**Setdb1 (Histone-lysine N-methyltransferase SETDB1), Mus musculus [O88974]**

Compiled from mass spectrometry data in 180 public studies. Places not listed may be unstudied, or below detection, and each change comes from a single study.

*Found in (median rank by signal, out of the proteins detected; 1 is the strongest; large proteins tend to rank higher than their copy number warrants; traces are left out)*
- spermatocytes; no. 570 of 7000 (1 study)
- thymus; no. 1100 of 5800 (2 studies, 470 to 1600)
- MH22a cells; no. 1100 of 6300 (1 study)
- embryonic cerebral cortex; no. 1200 of 6200 (2 studies, 570 to 1900)
- activated CD4+ T cells; no. 1200 of 4600 (2 studies, 980 to 1500)
- embryo head; no. 1600 of 7400 (1 study)
- mast cells; no. 1500 of 6600 (1 study)
- posterior presomitic mesoderm; no. 1600 of 7400 (1 study)
- somites; no. 1800 of 7500 (1 study)
- anterior presomitic mesoderm; no. 1800 of 7500 (1 study)
- spermatogonia; no. 1600 of 5900 (2 studies, 840 to 2300)
- pluripotent stem cells; no. 1800 of 7000 (1 study)
- naive CD4+ T cells; no. 1500 of 4200 (2 studies, 1200 to 1800)
- Th17 cells; no. 1800 of 6000 (1 study)
- E0771 cells; no. 1900 of 6000 (1 study)
- left atrium; no. 1900 of 5500 (1 study)
- cortical GFP-negative cells; no. 1800 of 4700 (1 study)
- neocortex; no. 2000 of 5100 (1 study)
- cortex; no. 2200 of 6700 (1 study)
- ML-1 cells; no. 2300 of 7000 (1 study)
- B cells; no. 2300 of 6800 (2 studies, 880 to 3700)
- cultured microglia; no. 2400 of 7000 (1 study)
- round spermatids; no. 2300 of 6100 (2 studies, 1100 to 3400)
- blood progenitor cells; no. 2700 of 8300 (1 study)
- right atrium; no. 2200 of 5500 (1 study)
- right ventricle; no. 2200 of 5100 (1 study)
- embryo; no. 2400 of 5700 (1 study)
- embryonic stem cells; no. 2300 of 5300 (20 studies, middle half 1700 to 2700)
- colon epithelial cells; no. 2400 of 5400 (2 studies, 1500 to 3400)
- fetal liver HSPCs; no. 1900 of 3300 (1 study)
- hippocampus; no. 2800 of 6800 (5 studies, 2000 to 5200)
- CD4+ T cells; no. 2800 of 7100 (6 studies, 2300 to 4300)
- activated B cells; no. 3000 of 7800 (2 studies, 2700 to 3300)
- T cells; no. 2700 of 6100 (3 studies, 2300 to 4300)
- head; no. 2600 of 5800 (1 study)
- testis; no. 3000 of 7200 (5 studies, 1300 to 5400)
- Th2 cells; no. 3000 of 7200 (2 studies, 2700 to 3300)
- lymph node T cells; no. 3000 of 7000 (1 study)
- BV-2 cells; no. 3100 of 7100 (2 studies, 2600 to 3700)
- primary myoblasts; no. 2700 of 5000 (2 studies, 2000 to 3400)
- glomeruli; no. 3800 of 9700 (1 study)
- activated splenocytes; no. 2800 of 5000 (1 study)
- preMegE bone marrow progenitors; no. 2500 of 4200 (1 study)
- preCFU-E bone marrow progenitors; no. 2600 of 4400 (1 study)
- KP-1 cells; no. 2400 of 3600 (1 study)
- mini-oocytes; no. 3000 of 6000 (1 study)
- spinal cord stem cell cultures; no. 2800 of 4900 (1 study)
- B16-F10 cells; no. 3400 of 7400 (1 study)
- retina; no. 3500 of 7300 (1 study)
- naive CD8+ T cells; no. 2900 of 4700 (2 studies, 2300 to 3500)
- spleen B cells; no. 3200 of 5900 (2 studies, 3000 to 3500)
- tenocytes; no. 3300 of 6200 (1 study)
- peritoneal macrophages; no. 3500 of 6800 (1 study)
- late 2-cell embryo; no. 3100 of 5200 (2 studies, 2600 to 3500)
- induced regulatory T cells; no. 2600 of 3800 (1 study)
- fibroblasts; no. 3400 of 6400 (2 studies, 2500 to 4300)
- NSC-34 cells; no. 3400 of 6300 (1 study)
- femur; no. 3400 of 6200 (1 study)
- muscle stem cells; no. 3600 of 6900 (1 study)
- NIH-3T3 cells; no. 3600 of 6800 (3 studies, 1900 to 4000)
- striatum; no. 3800 of 7200 (2 studies, 2900 to 4600)
- MutuDC cells; no. 3600 of 6400 (1 study)
- cortical neurons (Mus musculus with West Nile virus); no. 3100 of 4800 (1 study)
- liver; no. 3600 of 6500 (9 studies, middle half 3400 to 3900)
- gastruloids; no. 3200 of 5000 (1 study)
- immortalized bone marrow-derived macrophages; no. 3600 of 6300 (1 study)
- N9 microglia; no. 3600 of 6300 (1 study)
- lung; no. 3600 of 6300 (3 studies, 1500 to 6000)
- spinal cord macrophages; no. 4200 of 8400 (1 study)
- CGR8 cells; no. 3600 of 6000 (1 study)
- immortalized macrophages; no. 3300 of 4900 (1 study)
- brain; no. 4100 of 7600 (6 studies, 1100 to 5900)
- gonadal white adipocytes; no. 4200 of 7600 (1 study)
- cortical astrocytes; no. 3900 of 6500 (1 study)
- cortical neurons; no. 3800 of 6200 (4 studies, 2700 to 4400)
- CD8+ T cells; no. 4000 of 6800 (8 studies, middle half 2900 to 4100)
- BMA3.1A7 cells; no. 3600 of 5500 (1 study)
- embryonic fibroblasts; no. 4300 of 7700 (7 studies, 3100 to 5600)
- bone marrow-derived macrophages; no. 3900 of 6300 (3 studies, 2700 to 4400)
- ovary; no. 4400 of 7900 (1 study)
- C2C12 cells; no. 4200 of 7200 (1 study)
- RAW264.7 cells; no. 3900 of 6200 (1 study)
- spleen; no. 4300 of 7200 (6 studies, 1600 to 5700)
- IMG microglial cells; no. 4500 of 7700 (2 studies, 4000 to 5000)
- pancreas; no. 4600 of 7900 (1 study)
- microglia; no. 4800 of 8500 (2 studies, 3500 to 6100)
- podocytes; no. 4500 of 7400 (1 study)
- J774A.1 cells; no. 4100 of 5900 (1 study)
- Neuro-2a cells; no. 4500 of 7200 (2 studies, 4500 to 4600)
- pelvis; no. 4200 of 6100 (1 study)
- MIN6 cells; no. 4900 of 8300 (1 study)
- cytotoxic T cells; no. 4200 of 6000 (3 studies, 3600 to 4300)
- Hepa 1-6 cells; no. 4800 of 7800 (1 study)
- hepatoma cells; no. 5200 of 8600 (1 study)
- colon; no. 4900 of 7500 (3 studies, 2000 to 6100)
- pancreatic cancer cells; no. 4800 of 7100 (1 study)
- primary neurons; no. 5800 of 9200 (1 study)

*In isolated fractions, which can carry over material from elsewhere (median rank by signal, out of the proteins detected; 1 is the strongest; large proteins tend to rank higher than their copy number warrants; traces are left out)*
- liver, nuclear extract; no. 760 of 6500 (1 study)
- embryonic stem cells, nucleus; no. 650 of 3100 (1 study)
- embryonic stem cells, chromatin; no. 1500 of 7900 (1 study)
- C2C12 cells, nucleus; no. 1300 of 5800 (1 study)
- kidney, nuclear extract; no. 2100 of 7200 (1 study)

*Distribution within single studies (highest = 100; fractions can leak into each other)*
- lung 100, thymus 46, spleen 42
- cultured microglia 100, BV-2 cells 77, microglia 16
- dorsal spinal cord 100, dorsal root ganglion 7

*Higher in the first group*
- EpCAM+ colonic epithelial cells sorted from distal colon of C57BL/6 mice; wild-type C. rodentium-attached cells (6 dpi) vs uninfected: 1.3× (n=3)
- medium conditioned for 24 h by gonadal white adipose tissue adipocytes from high-fat-diet-fed mice; medium from Atg7 knockout adipocytes vs medium from wild type adipocytes, both on high-fat diet: 2.1× (n=4)
- intestinal epithelial cells isolated from the colon of mice; wild-type Citrobacter rodentium infection vs uninfected: 1.4× (n=2)
- liver of male C57BL/6 mice; CCl4 vs olive oil control: 1.7× (n=3)
- oocyte-like cells (mini-oocytes) induced in culture from mouse embryonic stem cells vs fully grown oocytes collected from ovaries of mice; 4F mini-oocytes (day 21) vs in vivo fully grown oocytes: 1.6× (n=3)
- MutuDC dendritic cell line from mouse; CpG vs mock: 1.8× (n=3)
- sorted male germ cells from mouse testis; zygotene vs leptotene spermatocytes: 1.8× (n=3)
- subcutaneous white adipose tissue of male C57BL/6J mice; cold (5 °C) vs thermoneutral (30 °C), 3 weeks: 1.5× (n=5)

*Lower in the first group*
- brain of C57BL/6J mice; 4 weeks vs 1 week of age: 2× (n=9)
- isolated colonic epithelial cells of mice; epithelial Dhps deletion vs floxed control, both infected with Citrobacter rodentium: 2.9× (n=3)
- immortalized bone-marrow-derived macrophages from mice; transfected Kdo2-lipid A (1 ng/mL, 24 h) vs untreated: 3.5× (n=3)
- immortalized mouse macrophages with CRISPR MARCKS knockout; LPS (24 h) vs untreated, in MARCKS knockout cells: 1.5× (n=3)
- kidney of C57BL/6J mice; 4 weeks vs 1 week of age: 2.1× (n=10)
- liver of male C57BL/6 mice; NPLC0393 vs no NPLC0393, both with CCl4: 1.4× (n=3)
- macrophages differentiated in culture from mouse Hoxb8 progenitors with M-CSF; poly(I:C) (10 µg/ml, 24 h) vs untrained: 1.6× (n=4)
- cultured primary mouse mast cells; IgE and IL-4 vs untreated: 1.9× (n=4)
- cultured primary mouse mast cells; IL-4 and IL-33 vs untreated: 1.9× (n=4)
- cultured primary mouse mast cells; IgE, IL-4 and IL-33 vs untreated: 2.6× (n=4)

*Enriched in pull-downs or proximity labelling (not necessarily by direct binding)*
- anti-HA pull-downs from mouse B3 pre-B cells; HA-IKZF1 wild-type pull-down vs control cells pull-down: 13× (n=3)
- streptavidin pull-downs of nuclear lysates from mouse embryonic stem cells expressing BASU-tagged constructs; CBX1 reader-BASU pull-down vs nuclear BASU alone: quantified only in CBX1 reader (n=4)
- streptavidin pull-downs of nuclear lysates from mouse embryonic stem cells expressing BASU-tagged constructs; CBX7 reader-BASU pull-down vs nuclear BASU alone: quantified only in CBX7 reader (n=4)
- streptavidin pull-downs from mouse embryonic stem cells stably expressing BirA* fusion proteins; BirA*-LSD1 pull-down vs BirA*-NLS, before retinoic acid: 4.6× (n=4)
- streptavidin pull-downs from mouse embryonic stem cells stably expressing BirA* fusion proteins; BirA*-LSD1 pull-down vs BirA*-NLS, retinoic acid for 24 h: 7.5× (n=4)
- streptavidin pull-downs from mouse embryonic stem cells stably expressing BirA* fusion proteins; BirA*-LSD1 pull-down vs BirA*-NLS, retinoic acid for 66 h: 21× (n=4)
- streptavidin pull-downs after antibody-targeted ProtA-Turbo biotinylation in mouse embryonic stem cells; H3K9me3-targeted ProtA-Turbo vs IgG-targeted control, in Suv39h1/2 double knockout cells: quantified only in KO H3K9me3 (n=3)
- anti-FLAG pull-downs from testis nuclear extracts of adult mice; Flag-EZH1 pull-down vs untagged control: quantified only in EZH1-Flag (n=3)

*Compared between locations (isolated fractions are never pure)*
- Mus musculus; dorsal spinal cord vs dorsal root ganglia: 15× higher (n=6)
- Mus musculus nuclear extract; kidney vs liver, ZT4: 3.7× lower (n=3)
- Mus musculus nuclear extract; kidney vs liver, ZT7: 2.2× lower (n=3)
- Mus musculus nuclear extract; lung vs liver, ZT7: 12× lower (n=3)
- Mus musculus nuclear extract; lung vs liver, ZT10: 46× lower (n=3)

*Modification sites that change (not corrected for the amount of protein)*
- S504 phosphorylation (O88974): mouse Ba/F3 pro-B cells expressing JAK2; EPO vs untreated, wild-type JAK2: 2.2× lower (n=4)